# Voltage-dependent calcium channel subunit alpha-2/delta-3 (CACNA2D3), Homo sapiens

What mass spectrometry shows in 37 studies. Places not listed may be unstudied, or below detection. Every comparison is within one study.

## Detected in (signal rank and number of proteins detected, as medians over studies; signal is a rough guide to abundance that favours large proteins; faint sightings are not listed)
decidua [rank 410 of 1900 (1 study)]
iPSC-derived neural stem cells (Homo sapiens with Dengue virus) [rank 440 of 1500 (1 study)]
iPSC-derived neural stem cells [rank 470 of 1500 (1 study)]
prefrontal cortex [rank 1300 of 8500 (1 study)]
iPSC-derived neural stem cells (Homo sapiens with Zika virus) [rank 580 of 1500 (1 study)]
SiHa cells [rank 600 of 1400 (1 study)]
C-33 A cells [rank 680 of 1400 (1 study)]
cerebrospinal fluid [rank 610 of 1100 (5 studies, 540 to 1100)]
iPSC-derived dopaminergic neurons [rank 2100 of 8800 (1 study)]
white matter [rank 2000 of 6900 (1 study)]
cerebral cortex [rank 2100 of 5600 (3 studies, 2000 to 2400)]
temporal cortex [rank 2000 of 4800 (2 studies, 1800 to 2200)]
heart left ventricle [rank 1500 of 2500 (1 study)]
testis [rank 1300 of 2000 (1 study)]
occipital cortex [rank 2000 of 3800 (1 study)]
intestinal organoid monolayers (Homo sapiens with microbial community) [rank 2600 of 6300 (1 study)]
entorhinal cortex [rank 2500 of 4800 (1 study)]
premotor cortex [rank 2200 of 3700 (1 study)]
perirhinal cortex [rank 2500 of 4900 (1 study)]
hippocampus [rank 2500 of 4700 (2 studies, 2100 to 3000)]
temporal lobe [rank 2300 of 3800 (1 study)]
frontal cortex [rank 2300 of 3500 (2 studies, 2200 to 2300)]
intestinal organoid monolayers [rank 3100 of 6300 (1 study)]
CA1 region of hippocampus [rank 2800 of 5300 (1 study)]
parietal cortex [rank 2500 of 3700 (1 study)]
substantia nigra [rank 2900 of 5000 (2 studies, 2600 to 3200)]
brain [rank 2600 of 3800 (1 study)]
cortical organoids [rank 4100 of 6100 (1 study)]
iPSC-derived neural cells [rank 5300 of 8300 (1 study)]
iPSC-derived neurons [rank 5000 of 7400 (2 studies, 4500 to 5500)]
iPSC-derived neuronal cells [rank 5300 of 7600 (1 study)]

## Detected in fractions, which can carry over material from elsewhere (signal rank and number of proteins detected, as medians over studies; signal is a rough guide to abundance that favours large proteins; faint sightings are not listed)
white matter, extracellular vesicles [rank 520 of 3500 (1 study)]
cerebral cortex, synaptoneurosomes [rank 780 of 5400 (1 study)]
angular gyrus, sarkosyl-insoluble fraction [rank 950 of 7500 (1 study)]

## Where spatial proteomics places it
plasma membrane [iNeurons]

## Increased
cortical organoids (IDMA medium) vs undifferentiated iPSCs — 10-week cortical organoids differentiated from human induced pluripotent stem cells vs human induced pluripotent stem cells (UCLiOO017-A-1 line) — quantified only in IDMA organoid (n=3)
Ngn2-induced neurons (18 days) vs hiPSCs — human hiPSC-derived Ngn2-induced neurons vs human hiPSCs — 23-fold (n=2)

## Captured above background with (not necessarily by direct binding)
FICD-FLAG pull-down vs untagged FICD control — anti-FLAG pull-downs from human HEK293T cells co-expressing FICD and PLD3 — 2.2-fold (n=3)

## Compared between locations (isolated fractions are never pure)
density fraction 4 (endo-lysosomal-enriched EVs) vs fraction 1 (plasma membrane-enriched EVs) — extracellular vesicles isolated by density gradient from postmortem brain tissue of individuals with Alzheimer's disease — 2.5-fold lower (n=8)
isolated cerebral vessels vs bulk cortical tissue — cortical brain tissue of healthy adult humans — 2.6-fold lower (n=4)